Cysteine synthase (OAS-TL7), Glycine max

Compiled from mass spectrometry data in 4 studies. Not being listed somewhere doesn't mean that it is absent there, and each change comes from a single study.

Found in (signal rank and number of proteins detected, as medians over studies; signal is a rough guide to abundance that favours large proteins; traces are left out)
* leaf | #540 of 4500 (2 studies, 460 to 620)
* seed | #1300 of 3500 (1 study)
* alternative protein food | #1400 of 4300 (1 study)